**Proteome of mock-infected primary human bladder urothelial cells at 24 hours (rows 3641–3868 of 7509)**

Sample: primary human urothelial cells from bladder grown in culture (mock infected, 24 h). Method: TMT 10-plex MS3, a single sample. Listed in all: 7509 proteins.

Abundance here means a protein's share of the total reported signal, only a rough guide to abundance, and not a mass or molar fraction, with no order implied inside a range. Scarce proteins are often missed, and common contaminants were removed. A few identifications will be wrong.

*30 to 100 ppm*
symbol	description
ACACB	Acetyl-CoA carboxylase 2
ACSL5	Long-chain-fatty-acid--CoA ligase 5
ACTR10	Actin-related protein 10
ADSS1	Adenylosuccinate synthetase isozyme 1
AGPAT5	1-acyl-sn-glycerol-3-phosphate acyltransferase epsilon
ALG11	GDP-Man:Man(3)GlcNAc(2)-PP-Dol alpha-1,2-mannosyltransferase
ALOX5	Polyunsaturated fatty acid 5-lipoxygenase
AP1S1	AP-1 complex subunit sigma-1A
ARF6	ADP-ribosylation factor 6
ARHGEF18	Rho guanine nucleotide exchange factor 18
ARL6IP5	PRA1 family protein 3
ARL8A	ADP-ribosylation factor-like protein 8A
ARMC1	Armadillo repeat-containing protein 1
ARMC9	LisH domain-containing protein ARMC9
ASCC2	Activating signal cointegrator 1 complex subunit 2
ATG12	Ubiquitin-like protein ATG12
ATG3	Ubiquitin-like-conjugating enzyme ATG3
ATP11C	Phospholipid-transporting ATPase IG
ATP8B1	Phospholipid-transporting ATPase IC
AURKA	Aurora kinase A
B4GALT1	Beta-1,4-galactosyltransferase 1
BBX	HMG box transcription factor BBX
BCL2L13	Bcl-2-like protein 13
BDH1	D-beta-hydroxybutyrate dehydrogenase, mitochondrial
BIVM-ERCC5	DNA excision repair protein ERCC-5
BMP2K	BMP-2-inducible protein kinase
BRD8	Bromodomain-containing protein 8
BTBD2	BTB/POZ domain-containing protein 2
C1orf21	Uncharacterized protein C1orf21
CBFB	Core-binding factor subunit beta
CBL	E3 ubiquitin-protein ligase CBL
CCNH	Cyclin-H
CDC20	Cell division cycle protein 20 homolog
CDK6	Cyclin-dependent kinase 6
CDK7	Cyclin-dependent kinase 7
CHD1L	Chromodomain-helicase-DNA-binding protein 1-like
CHMP5	Charged multivesicular body protein 5
CIZ1	Cip1-interacting zinc finger protein
CLK1	Dual specificity protein kinase CLK1
CLPP	ATP-dependent Clp protease proteolytic subunit, mitochondrial
CNNM4	Metal transporter CNNM4
COIL	Coilin
COMMD2	COMM domain-containing protein 2
COPS7B	COP9 signalosome complex subunit 7b
CORO1A	Coronin-1A
COX4I1	Cytochrome c oxidase subunit 4 isoform 1, mitochondrial
COX6C	Cytochrome c oxidase subunit 6C
DCAF7	DDB1- and CUL4-associated factor 7
DCBLD2	Discoidin, CUB and LCCL domain-containing protein 2
DHRS1	Dehydrogenase/reductase SDR family member 1
DHX37	Probable ATP-dependent RNA helicase DHX37
DNAAF5	Dynein axonemal assembly factor 5
DSC2	Desmocollin-2
DTD1	D-aminoacyl-tRNA deacylase 1
DYNLL2	Dynein light chain 2, cytoplasmic
DYNLT1	Dynein light chain Tctex-type 1
EHMT2	Histone-lysine N-methyltransferase EHMT2
ELAVL1	ELAV-like protein 1
ELF1	ETS-related transcription factor Elf-1
ENDOG	Endonuclease G, mitochondrial
EPB41L3	Band 4.1-like protein 3
ERGIC1	Endoplasmic reticulum-Golgi intermediate compartment protein 1
ERRFI1	ERBB receptor feedback inhibitor 1
EXD2	Exonuclease 3'-5' domain-containing protein 2
EXOSC8	Exosome complex component RRP43
FANCI	Fanconi anemia group I protein
FBXO38	F-box only protein 38
FKBP2	Peptidyl-prolyl cis-trans isomerase FKBP2
FSTL1	Follistatin-related protein 1
GADD45GIP1	Large ribosomal subunit protein mL64
GBA1	Lysosomal acid glucosylceramidase
GDPD1	Lysophospholipase D GDPD1
GGPS1	Geranylgeranyl pyrophosphate synthase
GLB1	Beta-galactosidase
GNA13	Guanine nucleotide-binding protein subunit alpha-13
GUF1	Translation factor GUF1, mitochondrial
H2BC20P	Putative histone H2B type 2-C
HAGH	Hydroxyacylglutathione hydrolase, mitochondrial
HARS2	Histidine--tRNA ligase, mitochondrial
HAUS3	HAUS augmin-like complex subunit 3
HDAC7	Histone deacetylase 7
HNRNPH2	Heterogeneous nuclear ribonucleoprotein H2
HPS6	BLOC-2 complex member HPS6
HYPK	Huntingtin-interacting protein K
IGSF3	Immunoglobulin superfamily member 3
INA	Alpha-internexin
INTS14	Integrator complex subunit 14
INTS7	Integrator complex subunit 7
INTS8	Integrator complex subunit 8
ISG15	Ubiquitin-like protein ISG15
ISY1	Pre-mRNA-splicing factor ISY1 homolog
KDM4B	Lysine-specific demethylase 4B
KLHDC4	Kelch domain-containing protein 4
KYNU	Kynureninase
LAMTOR5	Ragulator complex protein LAMTOR5
LCLAT1	Lysocardiolipin acyltransferase 1
LEMD2	LEM domain-containing protein 2
LMCD1	LIM and cysteine-rich domains protein 1
LPCAT1	Lysophosphatidylcholine acyltransferase 1
LZTFL1	Leucine zipper transcription factor-like protein 1
MADD	MAP kinase-activating death domain protein
MAPK7	Mitogen-activated protein kinase 7
MCAT	Malonyl-CoA-acyl carrier protein transacylase, mitochondrial
MED13L	Mediator of RNA polymerase II transcription subunit 13-like
METTL14	N(6)-adenosine-methyltransferase non-catalytic subunit METTL14
METTL15	12S rRNA N(4)-cytidine methyltransferase METTL15
MIB1	E3 ubiquitin-protein ligase MIB1
MICOS13	MICOS complex subunit MIC13
MIDEAS	Mitotic deacetylase-associated SANT domain protein
MINPP1	Multiple inositol polyphosphate phosphatase 1
MRM3	rRNA methyltransferase 3, mitochondrial
MRPS10	Small ribosomal subunit protein uS10m
MT-ATP8	ATP synthase F(0) complex subunit 8
MTMR12	Myotubularin-related protein 12
NCBP1	Nuclear cap-binding protein subunit 1
NDUFA6	NADH dehydrogenase [ubiquinone] 1 alpha subcomplex subunit 6
NEK7	Serine/threonine-protein kinase Nek7
NENF	Neudesin
NKTR	NK-tumor recognition protein
NMI	N-myc-interactor
NOTCH3	Neurogenic locus notch homolog protein 3
NSA2	Ribosome biogenesis protein NSA2 homolog
NSMCE3	Non-structural maintenance of chromosomes element 3 homolog
NUCKS1	Nuclear ubiquitous casein and cyclin-dependent kinase substrate 1
NUDCD2	NudC domain-containing protein 2
ORC5	Origin recognition complex subunit 5
OTUD6B	Deubiquitinase OTUD6B
OVCA2	Esterase OVCA2
PAXBP1	PAX3- and PAX7-binding protein 1
PAXX	Protein PAXX
PCCB	Propionyl-CoA carboxylase beta chain, mitochondrial
PGAM5	Serine/threonine-protein phosphatase PGAM5, mitochondrial
PGM2L1	Glucose 1,6-bisphosphate synthase
PGRMC1	Membrane-associated progesterone receptor component 1
PHACTR4	Phosphatase and actin regulator 4
PLD2	Phospholipase D2
PMVK	Phosphomevalonate kinase
POLA2	DNA polymerase alpha subunit B
POLR2G	DNA-directed RNA polymerase II subunit RPB7
PPIG	Peptidyl-prolyl cis-trans isomerase G
PPP4R2	Serine/threonine-protein phosphatase 4 regulatory subunit 2
PRKACB	cAMP-dependent protein kinase catalytic subunit beta
PRKCI	Protein kinase C iota type
PRKRA	Interferon-inducible double-stranded RNA-dependent protein kinase activator A
PRMT9	Protein arginine N-methyltransferase 9
PRR5-ARHGAP8	PRR5-ARHGAP8 readthrough
PRUNE1	Exopolyphosphatase PRUNE1
PSME3IP1	PSME3-interacting protein
PUM2	Pumilio homolog 2
PYCR1	Pyrroline-5-carboxylate reductase 1, mitochondrial
RABEPK	Rab9 effector protein with kelch motifs
RABL3	Rab-like protein 3
RALGAPB	Ral GTPase-activating protein subunit beta
RAVER2	Ribonucleoprotein PTB-binding 2
RBM47	RNA-binding protein 47
RBM5	RNA-binding protein 5
RBP1	Retinol-binding protein 1
REXO2	Oligoribonuclease, mitochondrial
RFX1	MHC class II regulatory factor RFX1
RHOG	Rho-related GTP-binding protein RhoG
RIC8A	Chaperone Ric-8A
RIPOR1	Rho family-interacting cell polarization regulator 1
RNF113A	E3 ubiquitin-protein ligase RNF113A
RPIA	Ribose-5-phosphate isomerase
RRM2	Ribonucleoside-diphosphate reductase subunit M2
RSBN1L	Lysine-specific demethylase RSBN1L
SAR1A	Small COPII coat GTPase SAR1A
SBNO1	Protein strawberry notch homolog 1
SDC4	Syndecan-4
SDCCAG8	Serologically defined colon cancer antigen 8
SEC11A	Signal peptidase complex catalytic subunit SEC11A
SENP1	Sentrin-specific protease 1
SEPT5	HCG2002594, isoform CRA_c
SHMT1	Serine hydroxymethyltransferase, cytosolic
SHPK	Sedoheptulokinase
SIN3B	Paired amphipathic helix protein Sin3b
SIRPA	Tyrosine-protein phosphatase non-receptor type substrate 1
SKA3	Spindle and kinetochore-associated protein 3
SLC1A5	Neutral amino acid transporter B(0)
SLPI	Antileukoproteinase
SNRPA	U1 small nuclear ribonucleoprotein A
SNRPF	Small nuclear ribonucleoprotein F
SNU13	NHP2-like protein 1
SPCS1	Signal peptidase complex subunit 1
SPCS3	Signal peptidase complex subunit 3
SREBF2	Sterol regulatory element-binding protein 2
SSR4	Translocon-associated protein subunit delta
STX17	Syntaxin-17
SULF2	Extracellular sulfatase Sulf-2
SYNPO	Synaptopodin
TGS1	Trimethylguanosine synthase
TJAP1	Tight junction-associated protein 1
TM9SF4	Transmembrane 9 superfamily member 4
TMEM165	Putative divalent cation/proton antiporter TMEM165
TMEM40	Transmembrane protein 40
TMOD2	Tropomodulin-2
TOE1	Target of EGR1 protein 1
TRA2A	Transformer-2 protein homolog alpha
TRABD	TraB domain-containing protein
TRAPPC12	Trafficking protein particle complex subunit 12
TRIM24	Transcription intermediary factor 1-alpha
TRIM38	E3 ubiquitin-protein ligase TRIM38
TRIM56	E3 ubiquitin-protein ligase TRIM56
TRIR	Telomerase RNA component interacting RNase
TSN	Translin
UBASH3B	Ubiquitin-associated and SH3 domain-containing protein B
UBE3C	Ubiquitin-protein ligase E3C
UBL4A	Ubiquitin-like protein 4A
UBL7	Ubiquitin-like protein 7
UBXN7	UBX domain-containing protein 7
UNC13B	Protein unc-13 homolog B
UNC84A	Unc-84 homolog A (C. elegans)
USP16	Ubiquitin carboxyl-terminal hydrolase 16
UXS1	UDP-glucuronic acid decarboxylase 1
VAMP3	Vesicle-associated membrane protein 3
VAT1L	Synaptic vesicle membrane protein VAT-1 homolog-like
VEZT	Vezatin
VPS52	Vacuolar protein sorting-associated protein 52 homolog
VRK3	Serine/threonine-protein kinase VRK3
WASF3	Actin-binding protein WASF3
WASHC2C	WASH complex subunit 2C
WDR41	WD repeat-containing protein 41
WDR77	Methylosome protein WDR77
WRN	Bifunctional 3'-5' exonuclease/ATP-dependent helicase WRN
WWC2	Protein WWC2
YRDC	Threonylcarbamoyl-AMP synthase
ZNF512B	Zinc finger protein 512B
ZNF644	Zinc finger protein 644